== MAPK7 (Mitogen-activated protein kinase 7), Homo sapiens ==

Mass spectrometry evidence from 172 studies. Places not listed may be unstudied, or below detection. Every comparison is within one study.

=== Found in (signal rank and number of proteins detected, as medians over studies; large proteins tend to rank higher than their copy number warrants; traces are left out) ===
head and neck squamous cell carcinoma tumor  rank 1600 of 9200 (1 study)
skull bone marrow  rank 1500 of 4300 (1 study)
MRC-5 cells  rank 1800 of 5900 (1 study)
MRC-5 cells (Homo sapiens with Simian adenovirus Y25 with Severe acute respiratory syndrome coronavirus 2)  rank 1800 of 5900 (1 study)
BT-549 cells  rank 2000 of 7200 (2 studies, 1900 to 2200)
mesenchymal stem cells  rank 1900 of 6300 (1 study)
lentoid bodies  rank 2600 of 8700 (1 study)
skin fibroblasts  rank 2100 of 5800 (2 studies, 1500 to 2700)
Hs 578T cells  rank 2200 of 5500 (1 study)
iPSC-derived cardiac cells  rank 2400 of 6800 (1 study)
differentiated neural progenitor cells  rank 2400 of 5900 (1 study)
HFFF-TERT fibroblasts (Homo sapiens with Human betaherpesvirus 5)  rank 2900 of 7800 (1 study)
cultured adipocytes  rank 2500 of 6000 (1 study)
foreskin fibroblasts  rank 2900 of 7200 (1 study)
D283 Med cells  rank 3300 of 9600 (1 study)
fibroblasts  rank 2900 of 7300 (1 study)
fibroblasts (Homo sapiens with Murine respirovirus)  rank 2900 of 7300 (1 study)
blood  rank 2000 of 3400 (1 study)
germinal vesicle oocytes  rank 2800 of 6000 (1 study)
iPSC-derived neuronal cells  rank 3100 of 7600 (1 study)
embryoid bodies  rank 3100 of 7200 (1 study)
soleus muscle  rank 2800 of 5800 (1 study)
renal proximal tubular epithelial cells (Homo sapiens with BK polyomavirus)  rank 3200 of 7500 (1 study)
iPSC-derived cardioids  rank 2500 of 4600 (1 study)
renal proximal tubular epithelial cells  rank 3300 of 7500 (1 study)
cerebral cortex  rank 2900 of 5600 (1 study)
telencephalic organoids  rank 3000 of 5900 (1 study)
cerebral organoids  rank 3400 of 7500 (3 studies, 2400 to 4800)
stratum corneum  rank 2400 of 3500 (1 study)
double-positive cells  rank 3000 of 5800 (1 study)
HFFF2 cells (Homo sapiens with Human betaherpesvirus 5)  rank 3300 of 6800 (1 study)
NB1 cells  rank 3700 of 8300 (2 studies, 2400 to 5100)
brain organoids (Homo sapiens with Oropouche virus)  rank 3000 of 5200 (1 study)
neurons  rank 3200 of 5800 (1 study)
neural progenitor cells  rank 3200 of 5700 (1 study)
MDA-MB-231 cells  rank 3400 of 6300 (2 studies, 3000 to 3700)
retinal pigment epithelium  rank 3600 of 7100 (1 study)
cancer cell lines  rank 3600 of 7300 (1 study)
urothelial cells  rank 3700 of 7500 (1 study)
iPSC-derived astrocytes (Homo sapiens with JC polyomavirus)  rank 3700 of 7600 (1 study)
cortical organoids  rank 3300 of 6100 (1 study)
HFFF2 cells  rank 3500 of 6700 (1 study)
iPSC-derived neurons  rank 3900 of 8200 (2 studies, 3600 to 4200)
MFM223 and MDA-MB-231 cells  rank 3600 of 6900 (1 study)
MCF-7 cells  rank 3600 of 6900 (3 studies, 2800 to 4200)
iPSC-derived neural cells  rank 4000 of 8300 (1 study)
urothelial cells (Homo sapiens with BK polyomavirus)  rank 3800 of 7500 (1 study)
U-87 MG cells  rank 3800 of 7400 (1 study)
SaOS-2 cells  rank 3700 of 7000 (1 study)
pelvis bone marrow  rank 3300 of 5500 (1 study)
medulloblastoma tumor  rank 4100 of 8300 (1 study)
HEK293 cells  rank 4100 of 8100 (7 studies, 390 to 6200)
HFFF-TERT fibroblasts (Homo sapiens with human cytomegalovirus)  rank 3900 of 7300 (1 study)
2-cell embryo  rank 3600 of 6100 (1 study)
induced neurons  rank 4000 of 7600 (3 studies, 3500 to 4200)
HLE-B3 cells  rank 3200 of 4600 (1 study)
medulloblastoma  rank 4100 of 7700 (2 studies)
stem cell-derived cerebral organoids  rank 3500 of 5600 (1 study)
Jurkat cells  rank 4200 of 7600 (2 studies, 4100 to 4300)
HEK293T cells  rank 4300 of 8100 (7 studies, 3000 to 6300)
iPSC-derived astrocytes  rank 4000 of 6900 (2 studies, 3700 to 4300)
SK-N-BE(2) cells  rank 4200 of 7600 (1 study)
ovarian clear cell carcinoma cells  rank 3800 of 6100 (1 study)
T47D cells  rank 4000 of 6900 (1 study)
midbrain organoids  rank 3800 of 6300 (1 study)
dermal microvascular endothelial cells  rank 3900 of 6500 (1 study)
SH-SY5Y cells  rank 4600 of 8900 (6 studies, 4100 to 5300)
hESC-derived organoids  rank 4100 of 7200 (1 study)
hippocampal graft (Homo sapiens with Mus musculus)  rank 4300 of 7600 (1 study)
induced pluripotent stem cells  rank 4400 of 7900 (8 studies, middle half 3900 to 5000)
induced hepatocytes  rank 3800 of 5900 (1 study)
endothelial colony forming cells  rank 4600 of 8300 (1 study)
HFF-1 cells  rank 4300 of 7200 (2 studies, 2300 to 6200)
Huh7 cells  rank 5200 of 10000 (2 studies, 4400 to 5900)
embryonic stem cells  rank 4800 of 9000 (3 studies, 3600 to 4900)
blastocyst  rank 3900 of 5800 (1 study)
HAP1 cells  rank 4500 of 7800 (2 studies, 3200 to 5800)
blood outgrowth endothelial cells  rank 4700 of 8300 (1 study)
HCCLM3 cells  rank 3900 of 5800 (1 study)
giant cell tumor of bone cells  rank 4300 of 7000 (1 study)
iPSC-derived microglia  rank 4100 of 6500 (1 study)
LX-2 cells  rank 4400 of 7300 (2 studies, 4200 to 4600)
bone marrow mesenchymal stem cells  rank 4300 of 7100 (1 study)
LM2 cells  rank 4500 of 7400 (1 study)
osteosarcoma cells  rank 4400 of 7100 (1 study)
kidney tubular epithelial cells  rank 5000 of 9200 (1 study)
ARPE-19 cells  rank 4800 of 8300 (1 study)
cardiac endothelial cells  rank 4800 of 8400 (1 study)
testis  rank 4000 of 5700 (1 study)
osteoblasts  rank 4500 of 7100 (1 study)
MOLT-4 cells  rank 4100 of 6100 (1 study)
TIG-3 cells  rank 4400 of 6700 (1 study)
MV4-11 cells  rank 4900 of 8400 (2 studies, 3600 to 6200)
1BR3-hTERT cells  rank 4600 of 7400 (1 study)
1321N1 cells  rank 5600 of 11000 (1 study)
pancreatic tumor  rank 4900 of 8200 (2 studies, 3700 to 6100)
PANC-1 cells  rank 4600 of 7200 (2 studies, 4000 to 5200)
articular chondrocytes  rank 4600 of 7200 (1 study)
SK-MEL-28 cells  rank 5700 of 11000 (1 study)
MDA-MB-468 cells  rank 5700 of 11000 (1 study)
liver endothelial cells  rank 5100 of 8400 (1 study)
iPSC-derived dopaminergic neurons  rank 5200 of 8800 (1 study)
Ishikawa cells  rank 4500 of 6800 (1 study)
RKO cells  rank 4800 of 7400 (1 study)
SK-MEL-2 cells  rank 4500 of 6600 (1 study)
iPSC-derived midbrain dopaminergic neurons  rank 4600 of 6800 (2 studies, 4400 to 4900)
mesangial cells  rank 4600 of 6800 (1 study)
pericytes  rank 4500 of 6500 (1 study)
A-498 cells  rank 4800 of 7400 (1 study)
lung endothelial cells  rank 5200 of 8500 (1 study)
liver sinusoidal endothelial cells  rank 4700 of 6800 (1 study)
OPM-2 cells  rank 5200 of 8100 (1 study)
kidney endothelial cells  rank 5300 of 8500 (1 study)
placenta barrier model  rank 4800 of 7000 (1 study)
valve interstitial cells  rank 5000 of 7600 (1 study)
cultured breast cell line  rank 4800 of 6900 (1 study)
iPSC-derived cardiomyocytes  rank 5400 of 8800 (2 studies, 4500 to 6300)
iPSC-derived retinal pigment epithelium  rank 5000 of 7600 (1 study)
GAMG cells  rank 5000 of 7400 (1 study)
COR-L24 cells  rank 5400 of 8500 (1 study)
HMC3 cells  rank 5300 of 8200 (1 study)
HUVEC  rank 5400 of 8500 (3 studies, 4500 to 5800)
A549 cells  rank 5500 of 8700 (2 studies, 5500 to 5600)
U2OS cells  rank 5600 of 8700 (3 studies, 5400 to 6700)
aortic endothelial cells  rank 5500 of 8600 (1 study)
NALM-6 cells  rank 5400 of 8100 (1 study)
brain endothelial cells  rank 5600 of 8500 (1 study)
HepG2 cells  rank 5500 of 8000 (2 studies, 5400 to 5600)
LS180 cells  rank 6400 of 11000 (1 study)
lung  rank 6100 of 9800 (2 studies)
HaCaT cells  rank 5700 of 8400 (1 study)
HCT116 cells  rank 6000 of 9300 (2 studies, 5300 to 6700)
SW480 cells  rank 5800 of 8500 (1 study)
MAST109 cells  rank 5900 of 8700 (1 study)
KCNR cells  rank 6000 of 8700 (1 study)

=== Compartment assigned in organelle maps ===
cytosol  NCI-H2009 cells, NCI-H727 cells, HEK293 cells, SGBS adipocytes, SGBS preadipocytes

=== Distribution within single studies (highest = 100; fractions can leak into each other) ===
BT-549 cells 100, HCC1187 cells 64, HCC1569 cells 50, HCC70 cells 44, down to SK-BR-3 cells 36
MDA-MB-157 cells 100, BT-20 cells 86, HCC1143 cells 78, HCC1419 cells 69, down to MCF7 cells 48
BT-549 cells 100, HCC1937 cells 61, SUM185PE cells 60, MDA-MB-468 cells 59, down to HCC1599 cells 51
SNU-182 cells 100, HLF cells 46, HLE cells 42, SNU-387 cells 38, down to HepG2 cells 2

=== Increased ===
DZNep vs vehicle, SARS-CoV infected [primary normal human bronchial epithelial cells (NHBE) grown in culture]: 1.6x (n=6)
cortical organoids (IDMA medium) vs undifferentiated iPSCs [10-week cortical organoids differentiated from human induced pluripotent stem cells vs human induced pluripotent stem cells (UCLiOO017-A-1 line)]: 2.2x (n=3)
cortical organoids (BrainPhys medium) vs undifferentiated iPSCs [10-week cortical organoids differentiated from human induced pluripotent stem cells vs human induced pluripotent stem cells (UCLiOO017-A-1 line)]: 2.1x (n=3)
orthochromatic stage vs polychromatophilic stage [FACS-sorted erythroid cells from in vitro differentiation of human CD34+ hematopoietic stem and progenitor cells]: 1.9x (n=4)
ATP5F1B knockout vs wild type [human HEK293 cells]: 1.6x (n=3)
hypoxia (1% O2, 1 week) vs normoxia (21% O2) [human HEK293 wild-type cells]: 1.8x (n=3)
chronic heat stress 39 °C for 1 day vs 37 °C, Hsp90α knockout [human HEK293T cells]: 1.7x (n=3)
chronic heat stress 39 °C for 4 days vs 37 °C, Hsp90α knockout [human HEK293T cells]: 2.4x (n=3)
14 days on 2D polystyrene vs day 0 [CD34-positive hematopoietic stem cells from mobilized peripheral blood of healthy donors, expanded in vitro]: 1.8x (n=4)
14 days on 3D PDMS scaffolds vs day 0 [CD34-positive hematopoietic stem cells from mobilized peripheral blood of healthy donors, expanded in vitro]: 1.8x (n=4)
MERS-CoV infection (24 h) vs mock [human Huh7 hepatoma cells]: 1.3x (n=3)
serum starvation (0.01% FBS, 1 day) vs complete medium [proliferative early-passage human IMR90 lung fibroblasts]: 1.5x (n=3)
Ngn2-induced neurons (18 days) vs hiPSCs [human hiPSC-derived Ngn2-induced neurons vs human hiPSCs]: 2x (n=2)
day 4 vs day 0 of neuronal differentiation [H9 human embryonic stem cells differentiating into induced neurons by NGN2 induction]: 1.4x (n=2)
day 6 vs day 0 of neuronal differentiation [H9 human embryonic stem cells differentiating into induced neurons by NGN2 induction]: 1.8x (n=2)
day 8 vs day 0 of neuronal differentiation [H9 human embryonic stem cells differentiating into induced neurons by NGN2 induction]: 1.6x (n=2)
day 10 vs day 0 of neuronal differentiation [H9 human embryonic stem cells differentiating into induced neurons by NGN2 induction]: 2.1x (n=2)
day 12 vs day 0 of neuronal differentiation [H9 human embryonic stem cells differentiating into induced neurons by NGN2 induction]: 2.3x (n=2)
day 7 of neuronal induction vs undifferentiated iPSCs [human iPSC-derived cells carrying doxycycline-inducible NGN2, cultured feeder-free]: 2.7x (n=3)
day 14 of neuronal induction vs undifferentiated iPSCs [human iPSC-derived cells carrying doxycycline-inducible NGN2, cultured feeder-free]: 2.8x (n=3)
day 7 of neuronal differentiation vs undifferentiated iPSCs [human KOLF2.1J iPSCs differentiated into neurons in culture]: 1.7x (n=5)
day 10 of neuronal differentiation vs undifferentiated iPSCs [human KOLF2.1J iPSCs differentiated into neurons in culture]: 1.9x (n=5)
day 4 of differentiation vs day 0 iPSCs [human Ff-I01 iPSCs differentiated into hepatocyte-like cells in 2D culture]: 1.8x (n=2)
palbociclib (7 days) vs DMSO, serum-free medium for the last 24 h [human MDA-MB-231 breast cancer cells]: 1.3x (n=3)
day 3 vs day 0 of neuronal induction, 2D culture [human ReNcell neural stem cells differentiated into neurons]: 1.7x (n=2)
day 8 vs day 0 of neuronal induction, 2D culture [human ReNcell neural stem cells differentiated into neurons]: 2.3x (n=2)
day 18 vs day 0 of neuronal induction, 2D culture [human ReNcell neural stem cells differentiated into neurons]: 2.1x (n=2)
day 3 vs day 0 of neuronal induction, 3D culture [human ReNcell neural stem cells differentiated into neurons]: 1.4x (n=2); this study has 2 more such comparisons
differentiated vs undifferentiated, wild type [human SH-SY5Y neuroblastoma cells]: 3.1x (n=3)
3D culture vs 2D culture [human SK-HEP-1 hepatocellular carcinoma cells]: 1.6x (n=4)
chemotherapy vs DMSO [human SW620 colorectal adenocarcinoma cells expressing HLA-A*03:01]: 4.8x (n=3)
DON vs untreated [human U1 promonocytic cells latently infected with HIV-1]: 2.2x (n=3)
DON plus prostratin vs untreated [human U1 promonocytic cells latently infected with HIV-1]: 2.6x (n=3)

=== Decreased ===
NDUFB10 knockout vs wild type [human HEK293T cells]: 1.6x (n=3)
cysteine-free medium vs complete medium (24 h) [human HEK293T cells]: 1.8x (n=4)
MG132 vs DMSO in cysteine-free medium [human HEK293T cells]: 2.3x (n=4)
narciclasine (24 h) vs DMSO [human HMC3 microglial cells]: 1.7x (n=3)
DMAG-17 (3 days) vs untreated [proliferative early-passage human IMR90 lung fibroblasts]: 2.8x (n=3)
day 7 of differentiation vs day 0 iPSCs [human Ff-I01 iPSCs differentiated into hepatocyte-like cells in 2D culture]: 1.3x (n=3)
day 11 of differentiation vs day 0 iPSCs [human Ff-I01 iPSCs differentiated into hepatocyte-like cells in 2D culture]: 1.4x (n=3)
day 17 of differentiation vs day 0 iPSCs [human Ff-I01 iPSCs differentiated into hepatocyte-like cells in 2D culture]: 1.7x (n=2)
differentiation day 3 (72 h) vs proliferating myoblasts (day -1) [immortalized human KM155C25 skeletal muscle satellite cells]: 1.3x (n=3)
differentiation day 4 (96 h) vs proliferating myoblasts (day -1) [immortalized human KM155C25 skeletal muscle satellite cells]: 1.3x (n=3)
rosiglitazone vs DMSO (8 days) [in vitro differentiated human SGBS adipocytes]: 1.6x (n=3)
10 µM TBBPS vs DMSO (8 days) [in vitro differentiated human SGBS adipocytes]: 1.6x (n=4)
10 µM TCBPS vs DMSO (8 days) [in vitro differentiated human SGBS adipocytes]: 1.5x (n=4)
MPP8 knockout vs non-targeting control [human SK-N-BE2 neuroblastoma cells expressing Cas9]: quantified only in NTC control (n=3)

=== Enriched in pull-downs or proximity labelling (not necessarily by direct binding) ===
PLK1-3HA pull-down vs control pull-down [anti-HA pull-downs from human cultured cells arrested in mitosis with nocodazole and treated with BI-2536]: quantified only in PLK1-3HA (n=6)
FLAG-MAPK1 pull-down vs empty vector pull-down [anti-FLAG pull-downs from human HCT116 colon cancer cells]: 310x (n=6)
FLAG-MAPK1 pull-down vs empty vector pull-down [anti-FLAG pull-downs from human HKE3 colon cancer cells]: 150x (n=6)
1 µM XO44 probe vs no probe (DMSO only) [XO44 probe pull-downs from human MV4-11 cells]: quantified only in Probe only (n=2)

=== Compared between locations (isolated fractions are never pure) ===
HLE cells vs PH5CH hepatocytes [Homo sapiens]: 2.5x higher (n=3)
nucleus vs whole cell input [human neural stem cells]: 1.7x lower (n=4)

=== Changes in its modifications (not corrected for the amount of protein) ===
S731 phosphorylation (Q13164): 30 min anti-IgM stimulation vs unstimulated, both with DMSO solvent [human BL-2 Burkitt lymphoma cells]: 1.4x higher (n=2)
S731 phosphorylation (Q13164): 10% serum (10 min) vs untreated [human BT-474 cells]: 1.9x higher (n=4)
S731 phosphorylation (Q13164): 10% serum (10 min) vs untreated [human HaCaT cells]: 3.4x higher (n=4)
S731 and/or T733 phosphorylation (Q13164): PIM3 overexpression vs control [human liver cancer cells]: 7x lower (n=3)
S731 and/or T733 phosphorylation (Q13164): brigatinib (2.5 µM, 1 h) vs untreated [human OVCAR-8 ovarian cancer cells]: 1.6x lower (n=3)
S731 and/or T733 phosphorylation (Q13164): brigatinib (2.5 µM, 24 h) vs untreated [human OVCAR-8 ovarian cancer cells]: 1.5x lower (n=3)
T733 phosphorylation (Q13164): 10% serum (10 min) vs untreated [human HaCaT cells]: 15x lower (n=4)
T733 phosphorylation (Q13164): 10% serum (10 min) vs untreated [human ML-1 cells]: 8.7x higher (n=4)
T733 phosphorylation (Q13164): vvDD-IL2 vaccinia virus infection vs mock [human PANC-1 pancreatic carcinoma cells]: 1.5x lower (n=4)
Y221 phosphorylation (Q13164): HBSS starvation (1 h) vs fed DMEM [human A549 cells]: 2.1x lower (n=6)
Y221 phosphorylation (Q13164): 10% serum (10 min) vs untreated [human BT-474 cells]: 1.9x higher (n=4)
Y221 phosphorylation (Q13164): 10% serum (10 min) vs untreated [human cardiac myocytes (HCM) in culture]: 1.9x lower (n=4)
Y221 phosphorylation (Q13164): 10% serum (10 min) vs untreated [human DLD-1 cells]: 4.4x higher (n=4)
Y221 phosphorylation (Q13164): 10% serum (10 min) vs untreated [human HaCaT cells]: 3.7x higher (n=4)
Y221 phosphorylation (Q13164): 10% serum (10 min) vs untreated [human HepG2 cells]: 3.2x higher (n=4)
Y221 phosphorylation (Q13164): 10% serum (10 min) vs untreated [human ML-1 cells]: 17x higher (n=4)
Y221 phosphotyrosine (pY-IP enriched phosphorylation) (Q13164): 10000 nM midostaurin vs vehicle [human MV4-11 leukemia cells]: 3.1x higher (n=2)
Y221 phosphorylation (Q13164): 2 µM rosiglitazone vs solvent control [differentiated human SGBS adipocytes at day 12]: 1.6x lower (n=4)
Y221 phosphorylation (Q13164): regorafenib, selumetinib, vemurafenib and GDC-0994 combination vs vehicle [human SW620 colorectal carcinoma cells]: 2.8x lower (n=2)
Y221 phosphotyrosine (Q13164): BTK L528W vs wild-type BTK, both DMSO-treated [human TMD8 lymphoma cells expressing BTK]: 2.6x higher (n=2)
Y221 phosphotyrosine (Q13164): pirtobrutinib vs DMSO in wild-type BTK cells [human TMD8 lymphoma cells expressing BTK]: 3x higher (n=2)
Y221 phosphotyrosine (Q13164): pirtobrutinib vs DMSO in BTK L528W cells [human TMD8 lymphoma cells expressing BTK]: 1.6x higher (n=3)
Y221 tyrosine phosphorylation (Q13164): CSK inhibitor (15 min) vs DMSO [human TMD8 B-cell lymphoma cells]: 2.7x higher (n=3)